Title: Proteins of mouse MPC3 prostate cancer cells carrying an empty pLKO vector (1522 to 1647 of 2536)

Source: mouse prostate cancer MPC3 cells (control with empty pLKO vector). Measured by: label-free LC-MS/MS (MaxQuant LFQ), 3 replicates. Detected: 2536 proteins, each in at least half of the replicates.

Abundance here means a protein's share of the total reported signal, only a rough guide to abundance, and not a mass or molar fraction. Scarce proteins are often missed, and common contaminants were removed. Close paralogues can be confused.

{"rank": 1522, "symbol": "Lrpap1", "protein_id": "P55302", "name": "Alpha-2-macroglobulin receptor-associated protein", "share (ppm)": 40, "seen_in": "3/3"}
{"rank": 1523, "symbol": "Tyms", "protein_id": "P07607", "name": "Thymidylate synthase", "share (ppm)": 40, "seen_in": "3/3"}
{"rank": 1524, "symbol": "Snu13", "protein_id": "Q9D0T1", "name": "NHP2-like protein 1", "share (ppm)": 40, "seen_in": "3/3"}
{"rank": 1525, "symbol": "Gsk3b", "protein_id": "Q9WV60", "name": "Glycogen synthase kinase-3 beta", "share (ppm)": 40, "seen_in": "3/3"}
{"rank": 1526, "symbol": "Rbms2", "protein_id": "Q8VC70", "name": "RNA-binding motif, single-stranded-interacting protein 2", "share (ppm)": 40, "seen_in": "3/3"}
{"rank": 1527, "symbol": "Phax", "protein_id": "Q9JJT9", "name": "Phosphorylated adapter RNA export protein", "share (ppm)": 40, "seen_in": "3/3"}
{"rank": 1528, "symbol": "Hook3", "protein_id": "Q8BUK6", "name": "Protein Hook homolog 3", "share (ppm)": 40, "seen_in": "3/3"}
{"rank": 1529, "symbol": "Srp9", "protein_id": "P49962", "name": "Signal recognition particle 9 kDa protein", "share (ppm)": 39, "seen_in": "3/3"}
{"rank": 1530, "symbol": "Ncbp1", "protein_id": "Q3UYV9", "name": "Nuclear cap-binding protein subunit 1", "share (ppm)": 39, "seen_in": "3/3"}
{"rank": 1531, "symbol": "Zw10", "protein_id": "O54692", "name": "Centromere/kinetochore protein zw10 homolog", "share (ppm)": 39, "seen_in": "3/3"}
{"rank": 1532, "symbol": "Maged1", "protein_id": "Q9QYH6", "name": "Melanoma-associated antigen D1", "share (ppm)": 39, "seen_in": "3/3"}
{"rank": 1533, "symbol": "Ugt1a6", "protein_id": "Q64435", "name": "UDP-glucuronosyltransferase 1A6", "share (ppm)": 39, "seen_in": "3/3"}
{"rank": 1534, "symbol": "Mtrex", "protein_id": "Q9CZU3", "name": "Exosome RNA helicase MTR4", "share (ppm)": 39, "seen_in": "3/3"}
{"rank": 1535, "symbol": "Polr2h", "protein_id": "Q923G2", "name": "DNA-directed RNA polymerases I, II, and III subunit RPABC3", "share (ppm)": 39, "seen_in": "3/3"}
{"rank": 1536, "symbol": "Irf2bpl", "protein_id": "Q8K3X4", "name": "Probable E3 ubiquitin-protein ligase IRF2BPL", "share (ppm)": 39, "seen_in": "3/3"}
{"rank": 1537, "symbol": "Apmap", "protein_id": "Q9D7N9", "name": "Adipocyte plasma membrane-associated protein", "share (ppm)": 39, "seen_in": "3/3"}
{"rank": 1538, "symbol": "Cyrib", "protein_id": "Q921M7", "name": "CYFIP-related Rac1 interactor B", "share (ppm)": 39, "seen_in": "3/3"}
{"rank": 1539, "symbol": "Pfkm", "protein_id": "P47857", "name": "ATP-dependent 6-phosphofructokinase, muscle type", "share (ppm)": 38, "seen_in": "3/3"}
{"rank": 1540, "symbol": "Adprh", "protein_id": "P54923", "name": "ADP-ribosylhydrolase ARH1", "share (ppm)": 38, "seen_in": "3/3"}
{"rank": 1541, "symbol": "Ano6", "protein_id": "Q6P9J9", "name": "Anoctamin-6", "share (ppm)": 38, "seen_in": "3/3"}
{"rank": 1542, "symbol": "Bysl", "protein_id": "O54825", "name": "Bystin", "share (ppm)": 38, "seen_in": "3/3"}
{"rank": 1543, "symbol": "Dhrs1", "protein_id": "Q99L04", "name": "Dehydrogenase/reductase SDR family member 1", "share (ppm)": 38, "seen_in": "3/3"}
{"rank": 1544, "symbol": "Slc39a7", "protein_id": "Q31125", "name": "Zinc transporter SLC39A7", "share (ppm)": 38, "seen_in": "3/3"}
{"rank": 1545, "symbol": "Prpf38b", "protein_id": "Q80SY5", "name": "Pre-mRNA-splicing factor 38B", "share (ppm)": 38, "seen_in": "3/3"}
{"rank": 1546, "symbol": "Polr1c", "protein_id": "P52432", "name": "DNA-directed RNA polymerases I and III subunit RPAC1", "share (ppm)": 38, "seen_in": "3/3"}
{"rank": 1547, "symbol": "Rnmt", "protein_id": "Q9D0L8", "name": "mRNA cap guanine-N(7) methyltransferase", "share (ppm)": 38, "seen_in": "3/3"}
{"rank": 1548, "symbol": "Rheb", "protein_id": "Q921J2", "name": "GTP-binding protein Rheb", "share (ppm)": 38, "seen_in": "3/3"}
{"rank": 1549, "symbol": "Prrc2a", "protein_id": "Q7TSC1", "name": "Protein PRRC2A", "share (ppm)": 38, "seen_in": "3/3"}
{"rank": 1550, "symbol": "Asah1", "protein_id": "Q9WV54", "name": "Acid ceramidase", "share (ppm)": 38, "seen_in": "3/3"}
{"rank": 1551, "symbol": "Pgrmc1", "protein_id": "O55022", "name": "Membrane-associated progesterone receptor component 1", "share (ppm)": 37, "seen_in": "3/3"}
{"rank": 1552, "symbol": "Dusp3", "protein_id": "Q9D7X3", "name": "Dual specificity protein phosphatase 3", "share (ppm)": 37, "seen_in": "3/3"}
{"rank": 1553, "symbol": "Wbp2", "protein_id": "P97765", "name": "WW domain-binding protein 2", "share (ppm)": 37, "seen_in": "3/3"}
{"rank": 1554, "symbol": "Hibadh", "protein_id": "Q99L13", "name": "3-hydroxyisobutyrate dehydrogenase, mitochondrial", "share (ppm)": 37, "seen_in": "3/3"}
{"rank": 1555, "symbol": "Cyp51a1", "protein_id": "Q8K0C4", "name": "Lanosterol 14-alpha demethylase", "share (ppm)": 37, "seen_in": "3/3"}
{"rank": 1556, "symbol": "Gja1", "protein_id": "P23242", "name": "Gap junction alpha-1 protein", "share (ppm)": 37, "seen_in": "3/3"}
{"rank": 1557, "symbol": "Vps26b", "protein_id": "Q8C0E2", "name": "Vacuolar protein sorting-associated protein 26B", "share (ppm)": 37, "seen_in": "3/3"}
{"rank": 1558, "symbol": "RO60", "protein_id": "O08848", "name": "RNA-binding protein Ro60", "share (ppm)": 37, "seen_in": "3/3"}
{"rank": 1559, "symbol": "Aldh1l2", "protein_id": "Q8K009", "name": "Mitochondrial 10-formyltetrahydrofolate dehydrogenase", "share (ppm)": 37, "seen_in": "3/3"}
{"rank": 1560, "symbol": "Ndufv2", "protein_id": "Q9D6J6", "name": "NADH dehydrogenase [ubiquinone] flavoprotein 2, mitochondrial", "share (ppm)": 37, "seen_in": "3/3"}
{"rank": 1561, "symbol": "Ndufv1", "protein_id": "Q91YT0", "name": "NADH dehydrogenase [ubiquinone] flavoprotein 1, mitochondrial", "share (ppm)": 37, "seen_in": "3/3"}
{"rank": 1562, "symbol": "Polr2b", "protein_id": "Q8CFI7", "name": "DNA-directed RNA polymerase II subunit RPB2", "share (ppm)": 37, "seen_in": "3/3"}
{"rank": 1563, "symbol": "Kif2c", "protein_id": "Q922S8", "name": "Kinesin-like protein KIF2C", "share (ppm)": 37, "seen_in": "3/3"}
{"rank": 1564, "symbol": "Lman2", "protein_id": "Q9DBH5", "name": "Vesicular integral-membrane protein VIP36", "share (ppm)": 37, "seen_in": "3/3"}
{"rank": 1565, "symbol": "Erh", "protein_id": "P84089", "name": "Enhancer of rudimentary homolog", "share (ppm)": 37, "seen_in": "3/3"}
{"rank": 1566, "symbol": "Xdh", "protein_id": "Q00519", "name": "Xanthine dehydrogenase/oxidase", "share (ppm)": 37, "seen_in": "3/3"}
{"rank": 1567, "symbol": "Gnl1", "protein_id": "P36916", "name": "Guanine nucleotide-binding protein-like 1", "share (ppm)": 36, "seen_in": "3/3"}
{"rank": 1568, "symbol": "Paip1", "protein_id": "Q8VE62", "name": "Polyadenylate-binding protein-interacting protein 1", "share (ppm)": 36, "seen_in": "3/3"}
{"rank": 1569, "symbol": "Uqcr10", "protein_id": "Q8R1I1", "name": "Cytochrome b-c1 complex subunit 9", "share (ppm)": 36, "seen_in": "3/3"}
{"rank": 1570, "symbol": "Ube2s", "protein_id": "Q921J4", "name": "Ubiquitin-conjugating enzyme E2 S", "share (ppm)": 36, "seen_in": "3/3"}
{"rank": 1571, "symbol": "Dap3", "protein_id": "Q9ER88", "name": "Small ribosomal subunit protein mS29", "share (ppm)": 36, "seen_in": "3/3"}
{"rank": 1572, "symbol": "Znf622", "protein_id": "Q91VY9", "name": "Cytoplasmic 60S subunit biogenesis factor ZNF622", "share (ppm)": 36, "seen_in": "3/3"}
{"rank": 1573, "symbol": "Smndc1", "protein_id": "Q8BGT7", "name": "Survival of motor neuron-related-splicing factor 30", "share (ppm)": 36, "seen_in": "3/3"}
{"rank": 1574, "symbol": "Mapk14", "protein_id": "P47811", "name": "Mitogen-activated protein kinase 14", "share (ppm)": 36, "seen_in": "3/3"}
{"rank": 1575, "symbol": "Magohb/Magoh", "protein_id": "Q9CQL1", "name": "Protein mago nashi homolog 2", "share (ppm)": 36, "seen_in": "3/3"}
{"rank": 1576, "symbol": "Smu1", "protein_id": "Q3UKJ7", "name": "WD40 repeat-containing protein SMU1", "share (ppm)": 36, "seen_in": "3/3"}
{"rank": 1577, "symbol": "Tiprl", "protein_id": "Q8BH58", "name": "TIP41-like protein", "share (ppm)": 36, "seen_in": "3/3"}
{"rank": 1578, "symbol": "Ube2c", "protein_id": "Q9D1C1", "name": "Ubiquitin-conjugating enzyme E2 C", "share (ppm)": 36, "seen_in": "3/3"}
{"rank": 1579, "symbol": "Tsnax", "protein_id": "Q9QZE7", "name": "Translin-associated protein X", "share (ppm)": 36, "seen_in": "3/3"}
{"rank": 1580, "symbol": "Ptpa", "protein_id": "P58389", "name": "Serine/threonine-protein phosphatase 2A activator", "share (ppm)": 36, "seen_in": "2/3"}
{"rank": 1581, "symbol": "Htatsf1", "protein_id": "Q8BGC0", "name": "17S U2 SnRNP complex component HTATSF1", "share (ppm)": 36, "seen_in": "3/3"}
{"rank": 1582, "symbol": "Zc3h18", "protein_id": "Q0P678", "name": "Zinc finger CCCH domain-containing protein 18", "share (ppm)": 36, "seen_in": "3/3"}
{"rank": 1583, "symbol": "Sec24a", "protein_id": "Q3U2P1", "name": "Protein transport protein Sec24A", "share (ppm)": 36, "seen_in": "3/3"}
{"rank": 1584, "symbol": "Clasp1", "protein_id": "Q80TV8", "name": "CLIP-associating protein 1", "share (ppm)": 36, "seen_in": "3/3"}
{"rank": 1585, "symbol": "Prkar2a", "protein_id": "P12367", "name": "cAMP-dependent protein kinase type II-alpha regulatory subunit", "share (ppm)": 36, "seen_in": "3/3"}
{"rank": 1586, "symbol": "Fads2", "protein_id": "Q9Z0R9", "name": "Acyl-CoA 6-desaturase", "share (ppm)": 36, "seen_in": "3/3"}
{"rank": 1587, "symbol": "Srpra", "protein_id": "Q9DBG7", "name": "Signal recognition particle receptor subunit alpha", "share (ppm)": 36, "seen_in": "3/3"}
{"rank": 1588, "symbol": "Dclk1", "protein_id": "Q9JLM8", "name": "Serine/threonine-protein kinase DCLK1", "share (ppm)": 36, "seen_in": "3/3"}
{"rank": 1589, "symbol": "Fam50a", "protein_id": "Q9WV03", "name": "Protein FAM50A", "share (ppm)": 35, "seen_in": "2/3"}
{"rank": 1590, "symbol": "Cdk2", "protein_id": "P97377", "name": "Cyclin-dependent kinase 2", "share (ppm)": 35, "seen_in": "3/3"}
{"rank": 1591, "symbol": "Rfc4", "protein_id": "Q99J62", "name": "Replication factor C subunit 4", "share (ppm)": 35, "seen_in": "3/3"}
{"rank": 1592, "symbol": "Bri3bp", "protein_id": "Q8BXV2", "name": "BRI3-binding protein", "share (ppm)": 35, "seen_in": "3/3"}
{"rank": 1593, "symbol": "Nras", "protein_id": "P08556", "name": "GTPase NRas", "share (ppm)": 35, "seen_in": "3/3"}
{"rank": 1594, "symbol": "Ndufb10", "protein_id": "Q9DCS9", "name": "NADH dehydrogenase [ubiquinone] 1 beta subcomplex subunit 10", "share (ppm)": 35, "seen_in": "3/3"}
{"rank": 1595, "symbol": "Itpr3", "protein_id": "P70227", "name": "Inositol 1,4,5-trisphosphate-gated calcium channel ITPR3", "share (ppm)": 35, "seen_in": "3/3"}
{"rank": 1596, "symbol": "Acad9", "protein_id": "Q8JZN5", "name": "Complex I assembly factor ACAD9, mitochondrial", "share (ppm)": 35, "seen_in": "3/3"}
{"rank": 1597, "symbol": "Snx6", "protein_id": "Q6P8X1", "name": "Sorting nexin-6", "share (ppm)": 35, "seen_in": "3/3"}
{"rank": 1598, "symbol": "Wdr5", "protein_id": "P61965", "name": "WD repeat-containing protein 5", "share (ppm)": 35, "seen_in": "3/3"}
{"rank": 1599, "symbol": "Slc25a11", "protein_id": "Q9CR62", "name": "Mitochondrial 2-oxoglutarate/malate carrier protein", "share (ppm)": 35, "seen_in": "3/3"}
{"rank": 1600, "symbol": "Slc12a4", "protein_id": "Q9JIS8", "name": "Solute carrier family 12 member 4", "share (ppm)": 35, "seen_in": "3/3"}
{"rank": 1601, "symbol": "Sephs1", "protein_id": "Q8BH69", "name": "Selenide, water dikinase 1", "share (ppm)": 35, "seen_in": "3/3"}
{"rank": 1602, "symbol": "Dnajb4", "protein_id": "Q9D832", "name": "DnaJ homolog subfamily B member 4", "share (ppm)": 35, "seen_in": "3/3"}
{"rank": 1603, "symbol": "Tnpo2", "protein_id": "Q99LG2", "name": "Transportin-2", "share (ppm)": 35, "seen_in": "3/3"}
{"rank": 1604, "symbol": "Ufd1", "protein_id": "P70362", "name": "Ubiquitin recognition factor in ER-associated degradation protein 1", "share (ppm)": 35, "seen_in": "3/3"}
{"rank": 1605, "symbol": "Prkci", "protein_id": "Q62074", "name": "Protein kinase C iota type", "share (ppm)": 34, "seen_in": "3/3"}
{"rank": 1606, "symbol": "Cryz", "protein_id": "P47199", "name": "Quinone oxidoreductase", "share (ppm)": 34, "seen_in": "3/3"}
{"rank": 1607, "symbol": "Haus7", "protein_id": "Q8BKT8", "name": "HAUS augmin-like complex subunit 7", "share (ppm)": 34, "seen_in": "3/3"}
{"rank": 1608, "symbol": "Yap1", "protein_id": "P46938", "name": "Transcriptional coactivator YAP1", "share (ppm)": 34, "seen_in": "3/3"}
{"rank": 1609, "symbol": "Srsf5", "protein_id": "O35326", "name": "Serine/arginine-rich splicing factor 5", "share (ppm)": 34, "seen_in": "3/3"}
{"rank": 1610, "symbol": "Btf3l4", "protein_id": "Q9CQH7", "name": "Transcription factor BTF3 homolog 4", "share (ppm)": 34, "seen_in": "3/3"}
{"rank": 1611, "symbol": "Get4", "protein_id": "Q9D1H7", "name": "Golgi to ER traffic protein 4 homolog", "share (ppm)": 34, "seen_in": "2/3"}
{"rank": 1612, "symbol": "Hnrnpa0", "protein_id": "Q9CX86", "name": "Heterogeneous nuclear ribonucleoprotein A0", "share (ppm)": 34, "seen_in": "3/3"}
{"rank": 1613, "symbol": "Opa1", "protein_id": "P58281", "name": "Dynamin-like GTPase OPA1, mitochondrial", "share (ppm)": 34, "seen_in": "3/3"}
{"rank": 1614, "symbol": "Rpa3", "protein_id": "Q9CQ71", "name": "Replication protein A 14 kDa subunit", "share (ppm)": 34, "seen_in": "3/3"}
{"rank": 1615, "symbol": "Eif2b4", "protein_id": "Q61749", "name": "Translation initiation factor eIF2B subunit delta", "share (ppm)": 34, "seen_in": "3/3"}
{"rank": 1616, "symbol": "Rad50", "protein_id": "P70388", "name": "DNA repair protein RAD50", "share (ppm)": 34, "seen_in": "3/3"}
{"rank": 1617, "symbol": "Ube2v2", "protein_id": "Q9D2M8", "name": "Ubiquitin-conjugating enzyme E2 variant 2", "share (ppm)": 34, "seen_in": "3/3"}
{"rank": 1618, "symbol": "Rras2", "protein_id": "P62071", "name": "Ras-related protein R-Ras2", "share (ppm)": 33, "seen_in": "3/3"}
{"rank": 1619, "symbol": "Rock1", "protein_id": "P70335", "name": "Rho-associated protein kinase 1", "share (ppm)": 33, "seen_in": "2/3"}
{"rank": 1620, "symbol": "Nolc1", "protein_id": "E9Q5C9", "name": "Nucleolar and coiled-body phosphoprotein 1", "share (ppm)": 33, "seen_in": "3/3"}
{"rank": 1621, "symbol": "Casp8", "protein_id": "O89110", "name": "Caspase-8", "share (ppm)": 33, "seen_in": "3/3"}
{"rank": 1622, "symbol": "Armc6", "protein_id": "Q8BNU0", "name": "Armadillo repeat-containing protein 6", "share (ppm)": 33, "seen_in": "3/3"}
{"rank": 1623, "symbol": "Prim1", "protein_id": "P20664", "name": "DNA primase small subunit", "share (ppm)": 33, "seen_in": "3/3"}
{"rank": 1624, "symbol": "Dnaaf5", "protein_id": "B9EJR8", "name": "Dynein axonemal assembly factor 5", "share (ppm)": 33, "seen_in": "3/3"}
{"rank": 1625, "symbol": "Fam114a2", "protein_id": "Q8VE88", "name": "Protein FAM114A2", "share (ppm)": 33, "seen_in": "3/3"}
{"rank": 1626, "symbol": "B2m", "protein_id": "P01887", "name": "Beta-2-microglobulin", "share (ppm)": 33, "seen_in": "2/3"}
{"rank": 1627, "symbol": "Nrbp1", "protein_id": "Q99J45", "name": "Nuclear receptor-binding protein", "share (ppm)": 33, "seen_in": "3/3"}
{"rank": 1628, "symbol": "Hpf1", "protein_id": "Q8CFE2", "name": "Histone PARylation factor 1", "share (ppm)": 33, "seen_in": "3/3"}
{"rank": 1629, "symbol": "Nudcd3", "protein_id": "Q8R1N4", "name": "NudC domain-containing protein 3", "share (ppm)": 33, "seen_in": "3/3"}
{"rank": 1630, "symbol": "Ddi2", "protein_id": "A2ADY9", "name": "Protein DDI1 homolog 2", "share (ppm)": 33, "seen_in": "3/3"}
{"rank": 1631, "symbol": "Htra2", "protein_id": "Q9JIY5", "name": "Serine protease HTRA2, mitochondrial", "share (ppm)": 33, "seen_in": "3/3"}
{"rank": 1632, "symbol": "Cdk6", "protein_id": "Q64261", "name": "Cyclin-dependent kinase 6", "share (ppm)": 33, "seen_in": "3/3"}
{"rank": 1633, "symbol": "Aldh3a2", "protein_id": "P47740", "name": "Aldehyde dehydrogenase family 3 member A2", "share (ppm)": 33, "seen_in": "3/3"}
{"rank": 1634, "symbol": "Pno1", "protein_id": "Q9CPS7", "name": "RNA-binding protein PNO1", "share (ppm)": 33, "seen_in": "3/3"}
{"rank": 1635, "symbol": "Pbdc1", "protein_id": "Q9D0B6", "name": "Protein PBDC1", "share (ppm)": 33, "seen_in": "3/3"}
{"rank": 1636, "symbol": "Gss", "protein_id": "P51855", "name": "Glutathione synthetase", "share (ppm)": 33, "seen_in": "3/3"}
{"rank": 1637, "symbol": "Gnas", "protein_id": "P63094", "name": "Guanine nucleotide-binding protein G(s) subunit alpha isoforms short", "share (ppm)": 33, "seen_in": "3/3"}
{"rank": 1638, "symbol": "Mrps35", "protein_id": "Q8BJZ4", "name": "Small ribosomal subunit protein mS35", "share (ppm)": 33, "seen_in": "3/3"}
{"rank": 1639, "symbol": "Slc25a1", "protein_id": "Q8JZU2", "name": "Tricarboxylate transport protein, mitochondrial", "share (ppm)": 33, "seen_in": "3/3"}
{"rank": 1640, "symbol": "Ero1a", "protein_id": "Q8R180", "name": "ERO1-like protein alpha", "share (ppm)": 33, "seen_in": "3/3"}
{"rank": 1641, "symbol": "Tmem214", "protein_id": "Q8BM55", "name": "Transmembrane protein 214", "share (ppm)": 33, "seen_in": "3/3"}
{"rank": 1642, "symbol": "Rfc3", "protein_id": "Q8R323", "name": "Replication factor C subunit 3", "share (ppm)": 33, "seen_in": "3/3"}
{"rank": 1643, "symbol": "Ppp2r5c", "protein_id": "Q60996", "name": "Serine/threonine-protein phosphatase 2A 56 kDa regulatory subunit gamma isoform", "share (ppm)": 33, "seen_in": "3/3"}
{"rank": 1644, "symbol": "Hdac1", "protein_id": "O09106", "name": "Histone deacetylase 1", "share (ppm)": 32, "seen_in": "3/3"}
{"rank": 1645, "symbol": "Esyt1", "protein_id": "Q3U7R1", "name": "Extended synaptotagmin-1", "share (ppm)": 32, "seen_in": "3/3"}
{"rank": 1646, "symbol": "Pcyt1a", "protein_id": "P49586", "name": "Choline-phosphate cytidylyltransferase A", "share (ppm)": 32, "seen_in": "3/3"}
{"rank": 1647, "symbol": "Pfdn1", "protein_id": "Q9CWM4", "name": "Prefoldin subunit 1", "share (ppm)": 32, "seen_in": "3/3"}